**Rattus norvegicus LOC100909464, Protein LOC100909464**

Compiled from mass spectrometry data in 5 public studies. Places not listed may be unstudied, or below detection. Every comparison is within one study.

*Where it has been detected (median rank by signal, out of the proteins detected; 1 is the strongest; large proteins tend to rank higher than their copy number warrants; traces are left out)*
R28 cells	#1600 of 4200 (1 study)
cardiomyocytes	#1900 of 5500 (1 study)
oligodendrocyte precursor cells	#1500 of 3400 (1 study)
Sertoli cells	#2200 of 4400 (1 study)

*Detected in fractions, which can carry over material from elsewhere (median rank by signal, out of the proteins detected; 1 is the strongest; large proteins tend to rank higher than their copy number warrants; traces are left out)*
L6 myoblasts, membranes	#1100 of 6200 (1 study)